**myo1ca, Unconventional myosin-Ic, Danio rerio**

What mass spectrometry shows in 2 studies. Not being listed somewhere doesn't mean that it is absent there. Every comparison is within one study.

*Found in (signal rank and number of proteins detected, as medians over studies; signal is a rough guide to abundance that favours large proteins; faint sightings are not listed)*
- PAC2 cells [rank 770 of 6400 (1 study)]
- atrium [rank 2400 of 5300 (1 study)]
- ventricle [rank 2400 of 5000 (1 study)]